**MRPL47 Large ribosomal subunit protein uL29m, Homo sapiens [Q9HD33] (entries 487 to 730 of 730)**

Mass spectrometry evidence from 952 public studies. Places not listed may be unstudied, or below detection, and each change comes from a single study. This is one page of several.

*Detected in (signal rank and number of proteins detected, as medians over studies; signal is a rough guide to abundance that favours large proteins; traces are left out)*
• urothelial tumoroids; no. 2400 of 3800 (1 study)
• iPSC-derived neuronal cells; no. 3400 of 7600 (1 study)
• NALM-6 cells; no. 3500 of 8100 (1 study)
• naive T cells; no. 2900 of 5400 (1 study)
• SW48 cells; no. 2300 of 3400 (1 study)
• naive pluripotent stem cells; no. 2600 of 4300 (1 study)
• memory T cells; no. 2900 of 5500 (1 study)
• pancreatic stroma; no. 2900 of 5300 (1 study)
• iPSC-derived midbrain progenitor cells; no. 3200 of 6700 (1 study)
• CD34+ bone marrow cells; no. 2500 of 4100 (1 study)
• ARPE-19 cells; no. 3200 of 6600 (2 studies, 3100 to 3300)
• pancreatic neuroendocrine neoplasm; no. 3300 of 7000 (1 study)
• hepatic stellate cells; no. 3200 of 6400 (1 study)
• bone marrow mesenchymal stromal cells; no. 2800 of 4800 (2 studies, 2600 to 2900)
• U937 cells; no. 3000 of 5800 (5 studies, 1300 to 3100)
• lung; no. 3400 of 7300 (4 studies, 2600 to 5200)
• fibroblasts (Homo sapiens with human cytomegalovirus); no. 3200 of 6600 (1 study)
• NCI-H929 cells; no. 3700 of 8500 (1 study)
• KCNR cells; no. 3700 of 8700 (1 study)
• pluripotent stem cell-derived neurons; no. 2600 of 4100 (1 study)
• HEL92.1.7 cells; no. 3100 of 5800 (1 study)
• colon mucosa; no. 2700 of 4600 (2 studies, 2500 to 2900)
• primary hepatocytes; no. 3000 of 5400 (2 studies, 2900 to 3000)
• 3D bone model; no. 2300 of 3300 (1 study)
• PeTa cells; no. 2500 of 3700 (1 study)
• peripheral blood mononuclear cells; no. 3200 of 6300 (2 studies, 2900 to 3500)
• pancreatic islets; no. 3400 of 6900 (1 study)
• microglia; no. 3500 of 7200 (1 study)
• HFF-1 cells (Homo sapiens with Human betaherpesvirus 5); no. 2900 of 5100 (1 study)
• pancreatic tumor; no. 3700 of 8200 (2 studies, 3600 to 3800)
• iPSC-derived cardioids; no. 2800 of 4600 (1 study)
• KG-1a cells; no. 3200 of 6000 (1 study)
• intracellular in epithelial cells (Pseudomonas aeruginosa with Homo sapiens); no. 2700 of 4200 (1 study)
• bronchial epithelial cells; no. 3100 of 5500 (1 study)
• honeycomb cyst airway; no. 2500 of 3500 (1 study)
• RCC4 cells; no. 3300 of 6300 (1 study)
• MDA-MB-231-LM2 cells; no. 3200 of 5600 (1 study)
• thyroid gland; no. 2700 of 4100 (2 studies)
• D283 Med cells; no. 4200 of 9600 (1 study)
• TIG-3 cells; no. 3500 of 6700 (1 study)
• AC16 cells (Homo sapiens with Severe acute respiratory syndrome coronavirus 2); no. 2800 of 4400 (1 study)
• kidney tubules; no. 3000 of 5000 (1 study)
• UT-7 cells; no. 3300 of 5900 (1 study)
• liver sinusoidal endothelial cells; no. 3600 of 6800 (1 study)
• jejunal enteroids; no. 3500 of 6700 (1 study)
• Kasumi-1 cells; no. 3100 of 5200 (2 studies, 2700 to 3600)
• PL-21 cells; no. 3300 of 5700 (1 study)
• bronchial epithelial cells (Homo sapiens with Severe acute respiratory syndrome-related coronavirus); no. 3200 of 5400 (1 study)
• A673 cells; no. 3300 of 5900 (2 studies, 2900 to 3700)
• blood platelets; no. 2800 of 4100 (1 study)
• cerebral cortex; no. 3200 of 5500 (1 study)
• cortical organoids; no. 3200 of 5500 (2 studies, 2800 to 3700)
• HBEC3-KT cells; no. 3000 of 4600 (1 study)
• bronchial epithelial cells (Homo sapiens with Severe acute respiratory syndrome coronavirus 2); no. 3200 of 5400 (1 study)
• mesangial cells; no. 3700 of 6800 (1 study)
• COR-L24 cells; no. 4100 of 8500 (1 study)
• kidney organoids; no. 2900 of 4200 (1 study)
• LM2 cells; no. 3900 of 7400 (1 study)
• breast; no. 3700 of 6600 (2 studies, 2600 to 4800)
• head and neck squamous cell carcinoma tumor; no. 4400 of 9200 (1 study)
• JJN-3 cells; no. 4200 of 8400 (1 study)
• jejunal mucosa; no. 3700 of 6400 (1 study)
• iPSC-derived cortical neurons; no. 3500 of 5500 (2 studies, 2800 to 4200)
• NCI-H1568 cells; no. 4000 of 7200 (1 study)
• organotypic epidermis; no. 3900 of 6700 (1 study)
• monocyte-derived macrophages; no. 3700 of 5800 (4 studies, 1300 to 4000)
• placenta barrier model; no. 4100 of 7000 (1 study)
• iPSC-derived retinal pigment epithelium; no. 4200 of 7600 (1 study)
• LM3 cells; no. 3600 of 5300 (1 study)
• OVCAR-8 cells; no. 3900 of 6300 (2 studies, 3500 to 4400)
• cervical squamous cell carcinoma cells; no. 4000 of 6300 (1 study)
• articular chondrocytes; no. 4200 of 7200 (1 study)
• exocrine pancreas; no. 4200 of 6700 (1 study)
• HCCLM3 cells; no. 4000 of 5800 (1 study)
• hippocampal graft (Homo sapiens with Mus musculus); no. 4600 of 7600 (1 study)
• tumor; no. 4100 of 6200 (1 study)
• exocrine pancreas parenchyma; no. 4100 of 5900 (1 study)
• lentoid bodies; no. 5000 of 8700 (1 study)
• metastatic pancreatic ductal adenocarcinoma tumor; no. 4800 of 7000 (1 study)

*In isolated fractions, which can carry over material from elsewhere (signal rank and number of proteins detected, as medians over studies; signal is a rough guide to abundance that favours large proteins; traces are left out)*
• HEK293T cells, mitoribosomes; no. 54 of 580 (1 study)
• virions (Zaire ebolavirus with Homo sapiens); no. 190 of 3300 (1 study)
• K562 cells, mitochondria soluble fraction; no. 240 of 2200 (1 study)
• HEK293T cells, mitochondria; no. 370 of 2800 (3 studies, 300 to 660)
• mammary epithelial cells, ribosomes; no. 210 of 880 (1 study)
• K562 cells, mitochondria; no. 420 of 3100 (1 study)
• HEK293 cells, mitochondria; no. 430 of 3100 (6 studies, 230 to 940)
• HCT116 cells, mitochondria; no. 410 of 1900 (2 studies, 200 to 620)
• HCT116 cells, nucleus; no. 690 of 4700 (1 study)
• MOLM-13 cells, mitochondria; no. 480 of 2100 (1 study)
• HAP1 cells, mitochondria; no. 560 of 2700 (1 study)
• pancreatic cancer cell lines, nucleus; no. 600 of 2800 (1 study)
• induced pluripotent stem cells, mitochondria-enriched membranes; no. 670 of 3300 (1 study)
• SH-SY5Y cells, mitochondria; no. 660 of 3000 (1 study)
• U2OS cells, mitochondrial membranes; no. 750 of 3600 (1 study)
• MCF7 cells, membrane and organelle fraction; no. 540 of 1800 (1 study)
• K562 cells, lysosomal insoluble fraction; no. 800 of 3600 (1 study)
• HEK293F cells, microsomes; no. 830 of 3500 (1 study)
• K562 cells, lysosomes; no. 930 of 3700 (1 study)
• U2OS cells, mitochondria-enriched membranes; no. 970 of 3900 (1 study)
• NCCIT cells, membranes; no. 930 of 3400 (1 study)
• RPE1 cells, chromatin; no. 1100 of 4600 (1 study)
• IMR-90 cells, insoluble fraction; no. 1500 of 7300 (1 study)
• PC-3 cells, membranes; no. 1200 of 4600 (1 study)
• fibroblasts, organelles; no. 1500 of 6700 (1 study)
• IMR-90 cells, soluble fraction; no. 1700 of 7100 (1 study)
• fibroblasts, organelles (Homo sapiens with Murine respirovirus); no. 1700 of 6700 (1 study)
• LAPC-4 cells, extracellular vesicles; no. 1600 of 5600 (1 study)
• engineered vascular tissue, ECM-enriched extract (guanidine); no. 1900 of 7800 (1 study)
• engineered vascular tissue, soluble extract; no. 2000 of 8100 (1 study)

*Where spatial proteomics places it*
• mitochondrion; U2OS cells, Flp-In 293 cells, MRC-5 cells, fibroblasts, liver, HEK293 cells, SGBS adipocytes, THP-1 cells, iNeurons, iPSC-CMs, A549 cells

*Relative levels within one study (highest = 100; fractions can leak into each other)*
• HT-29 cells 100, induced pluripotent stem cells 52, RKO cells 36
• EBV B lymphoblastoid cells cell surface 100, RS4;11 cells cell surface 73, BEL-1 cells cell surface 27, BV-173 cells cell surface 24, down to KOPN-8 cells cell surface 10
• HL-60 cells 100, PLB-985 cells 64, SD-1 cells 57, ME-1 cells 56, down to Kasumi-1 cells 20
• MN-60 cells 100, TANOUE cells 79, CCRF-SB cells 75, NALM-16 cells 74, down to LC4-1 cells 32
• KYSE-270 cells 100, SU.86.86 cells 98, TT cells 97, COR-L24 cells 44
• CAL-33 cells 100, SK-N-AS cells 79, HEK293T cells 65, Jurkat cells 44
• HepG2 cells 100, HuH-1 cells 95, HuH-6 cells 76, HLF cells 63, down to SNU-387 cells 38
• BLM cells 100, NCI-H1975 cells 83, MCF7 cells 83, SK-MEL-147 cells 81, down to LPS141 cells 37
• Panc 10.05 cells 100, MIA PaCa-2 cells 35, AsPC-1 cells 34, HPAC cells 32, down to PANC-1 cells 12
• HepG2 cells 100, HuH-1 cells 96, Huh-6 cells 76, HLF cells 62, down to SNU-387 cells 39
• MCF10A cells 100, BT-549 cells 40, MDA-MB-231 cells 4
• fractions of HEK293T cells: whole 100, microsomes 85, REEP5-positive ER membrane vesicles 42
• fractions of MDA-MB-231 cells: motile vesicles 100, blebbisomes 52, large extracellular vesicles 42, small extracellular vesicles 1

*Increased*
• human 22Rv1 prostate cancer cells vs human RWPE-1 benign prostate epithelial cells; 22Rv1 prostate cancer cells vs benign RWPE-1 cells, both in MEM: 1.5× (n=3)
• human A549 lung carcinoma cells; 4 Gy ionizing radiation vs unirradiated, both PRDX6 knockdown: 1.6× (n=3)
• primary B cells isolated from human peripheral blood and cultured; EBV infection (4 days) vs uninfected: 1.4× (n=3)
• primary B cells isolated from human peripheral blood and cultured; EBV infection (7 days) vs uninfected: 1.5× (n=3)
• primary B cells isolated from human peripheral blood and cultured; EBV infection (14 days) vs uninfected: 1.5× (n=3)
• primary B cells isolated from human peripheral blood and cultured; EBV infection (28 days) vs uninfected: 1.6× (n=3)
• human bone marrow-derived mesenchymal stromal cells expanded in culture; adipogenic differentiation (14 days) vs undifferentiated: 2× (n=5)
• surgically resected breast tissue from patients with triple-negative breast cancer; triple-negative breast tumor vs matched adjacent non-tumor tissue: 1.6× (n=9)
• primary chronic lymphocytic leukemia B cells from peripheral blood of patients, cultured ex vivo; 96 h after BCR stimulation vs before stimulation: quantified only in 96 h (n=6)
• 10-week cortical organoids differentiated from human induced pluripotent stem cells vs human induced pluripotent stem cells (UCLiOO017-A-1 line); cortical organoids (BrainPhys medium) vs undifferentiated iPSCs: 1.7× (n=3)
• normal human dermal fibroblasts cultured in vitro; conversion into adipocyte-like cells vs non-converted fibroblasts: 3.5× (n=6)
• human neocortex-derived neuroepithelial stem cell cultures; 60 days of differentiation vs undifferentiated stem cells: 2.7× (n=3)
• human neocortex-derived neuroepithelial stem cell cultures; 90 days of differentiation vs undifferentiated stem cells: 2.2× (n=3)
• human neocortex-derived neuroepithelial stem cell cultures; 120 days of differentiation vs undifferentiated stem cells: 2.1× (n=2)
• adipocytes differentiated in culture from stromal vascular fraction cells of human subcutaneous adipose tissue; rosiglitazone vs solvent control: 2.8× (n=7)
• microdissected parenchymal regions of pancreas from pancreatic ductal adenocarcinoma patients; neoplastic parenchyma vs histologically healthy acinar parenchyma: 1.9× (n=9)
• human HCCLM3 hepatocellular carcinoma cells; TGFB1 (10 ng/mL, 48 h) vs untreated: 1.5× (n=3)
• human HMC3 microglial cells; narciclasine (24 h) vs DMSO: 1.5× (n=3)
• proliferative early-passage human IMR90 lung fibroblasts; Inflachromene (5 days) vs untreated: 1.6× (n=3)
• human iPSC-derived cardiomyocytes; day 60 vs day 5 of maturation, cTnC D65A mutant: 3.7× (n=3)
• human Ff-I01 iPSCs differentiated into hepatocyte-like cells in 2D culture; day 17 of differentiation vs day 0 iPSCs: 1.7× (n=2)
• liver tissue from patients with hepatocellular carcinoma; hepatocellular carcinoma tumor vs adjacent non-tumor tissue: 3.1× (n=124)
• formalin-fixed paraffin-embedded liver tissue from patients with hepatocellular carcinoma; lymphocyte-rich hepatocellular carcinoma vs adjacent normal tissue: 1.7× (n=13)
• immune cell-depleted cell pellets (tumor, hepatocyte and stromal cells) from liver tissue of patients with hepatocellular carcinoma; hepatocellular carcinoma tumor vs adjacent non-tumorous liver: 2.4× (n=29)
• human LNCaP prostate cancer cells vs human RWPE-1 benign prostate epithelial cells; LNCaP prostate cancer cells vs benign RWPE-1 cells, both in MEM: 1.6× (n=3)
• human MM.1S multiple myeloma cells; E14 (1 µM, 18 h) vs DMSO: 1.7× (n=4)
• pancreatic cells differentiated in vitro from human embryonic stem cell line HUES8; day 59 duct-like organoids vs day 13 pancreatic progenitors: 1.3× (n=3)
• human THP-1 cells; Semliki Forest virus infection vs mock: 1.8× (n=4)

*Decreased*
• human A549 lung carcinoma cells; PRDX6 knockdown vs control siRNA: 1.7× (n=3)
• differentiated polarized monolayers of human ARPE-19 cells; LPS (24 h) vs untreated: 2.3× (n=3)
• human BT-549 breast cancer cells vs human MCF-10A breast epithelial cells; BT-549 triple-negative breast cancer cells vs non-tumorigenic MCF-10A cells: 2.3× (n=9)
• human BxPC-3 pancreatic ductal adenocarcinoma cells; RS-35d (20 µM, 24 h) vs DMSO vehicle: 2.3× (n=3)
• human Calu-3 cells; SARS-CoV-2 infection (24 h) vs mock: 1.4× (n=3)
• cultured human cancer cells; IMT1 (48 h) vs untreated: 1.9× (n=5)
• cultured human cancer cells; IMT1 (96 h) vs untreated: 2.8× (n=5)
• engineered cardiac microtissues from human embryonic stem cell-derived cardiomyocytes and fibroblasts; hESC-macrophage engraftment vs no macrophages, day 3: 1.7× (n=7)
• human cerebral organoids derived from stem cells; day 43 vs day 0 of differentiation: 1.4× (n=4)
• human cerebral organoids derived from stem cells; day 70 vs day 0 of differentiation: 1.6× (n=4)
• human cerebral organoids derived from stem cells; day 120 vs day 0 of differentiation: 1.7× (n=4)
• human DLD-1 colon cancer cells; 20 µM berberine vs DMSO control: 2.5× (n=3, technical repeats)
• human DLD-1 colon cancer cells; 40 µM berberine vs DMSO control: 2.5× (n=3, technical repeats)
• human DU145 prostate cancer cells; GC7 vs untreated: 3.5× (n=3)
• FACS-sorted erythroid cells from in vitro differentiation of human CD34+ hematopoietic stem and progenitor cells; orthochromatic stage vs polychromatophilic stage: 1.6× (n=4)
• human HEK293 Flp-In T-REx cells; ATP5MG-tFT vs ILE-Deg-tFT expression: 1.5× (n=4)
• mitochondria isolated from human HEK293 cells; GTPBP8 knockout vs wild type: 1.6× (n=3)
• human HEK293 cells; MFN2 knockout vs wild type: 1.7× (n=5)
• human HEK293 cells; COX6B1 knockout vs wild type: 2.1× (n=3)
• human HEK293 cells; ATP5F1B knockout vs wild type: 2.2× (n=3)
• human HEK cells with inducible His-tagged SPG7; doxycycline-induced SPG7 E409Q vs uninduced (DMSO): 1.8× (n=5)
• human HEK293T cells; chronic heat stress 39 °C for 4 days vs 37 °C, Hsp90α knockout: 1.9× (n=3)
• human HEK293T cells; chronic heat stress 39 °C for 4 days vs 37 °C, Hsp90β knockout: 1.6× (n=3)
• hepatic progenitor cells (day 9 of differentiation) derived from human embryonic stem cells; HNF4A DNA-binding domain deletion vs wild type, at day 9: 1.9× (n=4)
• human HT-29 colorectal adenocarcinoma cells; 25 µM mitragynine (24 h) vs DMSO vehicle: 1.5× (n=5)
• human imBMEP-A immortalized bone marrow erythroid progenitor cells; day 7 vs day 0 of differentiation: 4.8× (n=8)
• proliferative early-passage human IMR90 lung fibroblasts; hydrogen peroxide (2 h, lysed 24 h later) vs untreated: 1.9× (n=3)
• H9 human embryonic stem cells differentiating into induced neurons by NGN2 induction; day 8 vs day 0 of neuronal differentiation: 1.4× (n=2)
• H9 human embryonic stem cells differentiating into induced neurons by NGN2 induction; day 10 vs day 0 of neuronal differentiation: 1.5× (n=2)
• human iPSC-derived NGN2-induced glial-free excitatory neurons (igNeurons) differentiated from iPSCs; 9 days of differentiation vs undifferentiated iPSCs: 1.5× (n=3)
• human iPSC-derived NGN2-induced glial-free excitatory neurons (igNeurons) differentiated from iPSCs; day 15 vs day 9 of differentiation: 1.8× (n=3)
• human KOLF2.1J iPSCs differentiated into neurons in culture; day 10 of neuronal differentiation vs undifferentiated iPSCs: 1.7× (n=5)
• human KOLF2.1J iPSCs differentiated into neurons in culture; day 14 of neuronal differentiation vs undifferentiated iPSCs: 1.9× (n=5)
• human KOLF2.1J iPSCs differentiated into neurons in culture; day 21 of neuronal differentiation vs undifferentiated iPSCs: 1.7× (n=5)
• human Ff-I01 iPSCs differentiated into hepatocyte-like cells in 2D culture; day 4 of differentiation vs day 0 iPSCs: 1.4× (n=2)
• lysosomes isolated by Lyso-IP from human K562 CRISPRi cells (total lysosomal extract); MYLIP knockdown vs non-targeting control: 1.4× (n=3)
• lysosomes isolated by Lyso-IP from human K562 CRISPRi cells (total lysosomal extract); ATP6V1E1 knockdown vs non-targeting control: 1.3× (n=3)
• human LNCaP prostate cancer cells; GC7 vs untreated: 3.9× (n=3)
• human LUHMES cells differentiated towards neurons in culture; day 15 of differentiation vs day 0, wild type: 1.7× (n=3)
• membrane proteins from human lung adenocarcinoma cell lines; CL1-5 cell line vs CL1-0 cell line: 1.8× (n=3)
• soluble nuclear fraction of human MB135 myoblasts with inducible PABPN1 Ala16; doxycycline-induced expanded PABPN1 (Ala16) vs vehicle: 3.9× (n=3)
• human MCF7 breast cancer cells; long-term estrogen-deprived (LTED) cells in their own estrogen-free medium vs parental cells in normal medium: 1.5× (n=3)
• human MCF7 breast cancer cells; long-term estrogen deprivation vs parental regular medium: 1.6× (n=3)
• human MDA-MB-231 triple-negative breast cancer cells; TR-57 (150 nM, 48 h) vs DMSO vehicle: 4.4× (n=11)
• human MDA-MB-231 breast cancer cells vs human MCF-10A breast epithelial cells; MDA-MB-231 triple-negative breast cancer cells vs non-tumorigenic MCF-10A cells: 14× (n=9)
• human MO3.13 oligodendroglial cell line; PMA vs untreated: 1.5× (n=3)
• primary human myotubes differentiated in culture from skeletal muscle myoblasts in serum-free medium; day 10 vs day 1 of differentiation, with IGF1: 1.9× (n=4)
• human high-grade serous ovarian cancer cells; BCL2 inhibitor (72 h) vs DMSO: 2.2× (n=3)
• human high-grade serous ovarian cancer cells; MEK inhibitor (72 h) vs DMSO: 1.6× (n=3)
• human PC3 prostate cancer cells vs human RWPE-1 benign prostate epithelial cells; PC3 prostate cancer cells vs benign RWPE-1 cells, both in MEM: 1.6× (n=3)
• human ReNcell neural stem cells differentiated into neurons; day 8 vs day 0 of neuronal induction, 2D culture: 1.4× (n=2)
• in vitro differentiated human SGBS adipocytes; 10 µM TBBPA vs DMSO (8 days): 2.8× (n=4)

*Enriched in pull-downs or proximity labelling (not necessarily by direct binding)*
• anti-FLAG pull-downs from human AC16 cardiomyocytes; FLAG-PLIN5(Δ461-463) pull-down vs FLAG-β-Gal pull-down: quantified only in PLIN5 Δ461-463 IP (n=3)
• streptavidin pull-downs from human cells expressing miniTurbo-OPTN-GFP; biotin labeling vs no biotin, both after bafilomycin A1 pretreatment: 5.7× (n=4)
• anti-FLAG pull-downs from human DU145 cells; SpCas9-Flag pull-down vs negative control pull-down: 2.4× (n=3)
• immunoprecipitates from cytoplasmic extracts of human HCT116 cells; hnRNP U immunoprecipitation vs control IgG: quantified only in hnRNP U IP (n=4)
• anti-GFP pull-downs from human HCT116 cells; RPS3A-GFP pull-down vs untagged control: 2.2× (n=3)
• poly(A) RNA-bound proteins from mitochondria isolated from 4-thiouridine-labelled human HEK293e cells; UV crosslinked vs non-crosslinked: quantified only in crosslinked (n=3)
• StrepTactin pull-downs from human HEK293 Flp-In T-REx cells; wild-type FUBI-eS30-StHA pull-down vs HASt-GFP pull-down: quantified only in FUBI-eS30 WT (n=3)
• anti-Strep pull-downs from human HEK293 Flp-In T-REx cells inducibly expressing SH-tagged bait; SH-SZT2 pull-down (starved) vs SH-GFP pull-down: quantified only in SZT2 starved (n=6)
• anti-FLAG pull-downs from human HEK293 cells stably expressing FLAG-HA-tagged proteins; KAT6A wild-type pull-down vs GFP alone: quantified only in KAT6A wild-type (n=2)
• streptavidin pull-downs of biotinylated proteins from mitochondria of human HEK293 Flp-In T-REx cells expressing BirA* fusions; GTPBP8-BirA* vs mitochondrial targeting sequence-BirA* control: 4.5× (n=3)
• streptavidin pull-downs of biotinylated proteins from mitochondria of human HEK293 Flp-In T-REx cells expressing BirA* fusions; GTPBP8 S124A-BirA* vs mitochondrial targeting sequence-BirA* control: 3.9× (n=3)
• streptavidin pull-downs of miniTurbo proximity labelling in human Flp-In T-REx 293 cells; RIPK2-miniTurbo pull-down vs GFP-miniTurbo, both DMSO: 2.5× (n=3)
• streptavidin pull-downs of biotinylated proteins from human HEK293 Flp-In cells expressing TurboID-RNF10 vs streptavidin pull-downs of biotinylated proteins from human HEK293 Flp-In cells expressing TurboID-eGFP; TurboID-RNF10 (24 h) pull-down vs TurboID-eGFP (6 h induction) pull-down: 3× (n=3)
• anti-FLAG pull-downs from human HEK293T cells; NDUFAB1-FLAG pull-down vs wild-type control pull-down: 3.6× (n=3)
• anti-FLAG pull-downs from mitochondria of human HEK293T Flp-In T-REx cells; GTPBP5::FLAG pull-down vs control HEK293T FLAG pull-down: 21× (n=2)
• Strep-Tactin pull-downs from human HEK293T cell lysate; H1.2 pull-down vs empty beads: 43× (n=3)
• Strep-tag pull-downs from human HEK293T cell lysate with recombinant H1.2 bait vs Strep-tag pull-downs from human HEK293T cell lysate with no bait protein; H1.2 pull-down vs beads only: 100× (n=3)
• anti-HA pull-downs from human HEK293T cells; full-length HA-NS1 (PR8, S103/I106, G184) pull-down vs untransfected control: 6× (n=4)
• streptavidin pull-downs of biotinylated proteins from human HEK293T cells transiently expressing APEX2 fusion proteins; GPER1-APEX2 proximity labelling vs APEX2-NES control: 2.8× (n=3)
• anti-myc pull-downs from human HEK293T cells; EMC1-myc (Bpa variants) pull-down vs empty vector control: 2.8× (n=4)
• anti-HA pull-downs from human Huh7.5 hepatoma cells; HA-tagged IGF2BP2 pull-down vs empty-vector control pull-down, mock-infected: quantified only in IGF2BP2 mock (n=5)
• anti-HA pull-downs from human Huh7.5 hepatoma cells; HA-tagged IGF2BP2 pull-down vs empty-vector control pull-down, Zika virus-infected: quantified only in IGF2BP2 ZIKV (n=5)
• RIME pull-downs from human MCF-7 cells; ERα pull-down vs IgG, both DMSO-treated: quantified only in ER DMSO (n=4)
• RIME pull-downs from human MCF-7 cells; ERα pull-down vs IgG, both dTRIM24-treated: quantified only in ER dTRIM24 (n=4)
• RIME pull-downs from human MCF7 cells; anti-ER pull-down vs rabbit IgG, both DMSO-treated: quantified only in ER DMSO (n=4)
• RIME pull-downs from human MCF7 cells; anti-ER pull-down vs rabbit IgG, both Nutlin-treated: quantified only in ER Nutlin (n=4)
• anti-GFP pull-downs from human MDA-MB-231 cells expressing SRSF7-GFP vs anti-GFP pull-downs from human MDA-MB-231 cells expressing GFP; SRSF7-GFP pull-down vs GFP alone, both with DMSO-free untreated cells: 2.7× (n=4)
• StcE E447D mucin pull-downs from human OVCAR-3 ovarian cancer cell lysate vs human OVCAR-3 ovarian cancer cell lysate; StcE E447D pull-down vs unenriched lysate: 28× (n=3)
• anti-HA pull-downs from human SK-N-BE2 neuroblastoma cells expressing HA-tagged proteins; HA-NPHP4 wild-type pull-down vs HA-GFP alone: 2.1× (n=4)
• anti-HA pull-downs from human SK-N-BE2 neuroblastoma cells expressing HA-tagged proteins; HA-NPHP4 S862N pull-down vs HA-GFP alone: 2.4× (n=4)

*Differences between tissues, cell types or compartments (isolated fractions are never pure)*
• Homo sapiens CD4+ T cells; membrane/organelle fraction vs cytosol, resting cells: 3.9× higher (n=3)
• Homo sapiens; fibroblasts vs iPSCs: 1.5× lower (n=3)
• Homo sapiens; foreskin fibroblasts vs H9 embryonic stem cells: 1.3× lower (n=3)
• human HEK293T cells expressing cleavable epitope-tagged SEC61b; microsomes vs cell lysate: 1.4× lower (n=3)
• Homo sapiens; HepG2 cells vs PH5CH hepatocytes: 1.7× higher (n=3)
• Homo sapiens; HT-29 cells vs iPSCs: 1.9× higher (n=3)
• extracellular vesicles from human MDA-MB-231 breast cancer cells; MoVes vs small EVs: 94× higher (n=3)
• human neural stem cells; nucleus vs whole cell input: 1.6× lower (n=4)
• human neural stem cells; nucleus vs cytosol: 1.6× lower (n=4)
• Homo sapiens; RKO cells vs iPSCs: 1.4× lower (n=3)

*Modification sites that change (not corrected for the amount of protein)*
• K144 acetylation (Q9HD33): human HAP1 cells; HDAC3 knockout with catalytically inactive HDAC3 vs wild type: 1.5× higher (n=3)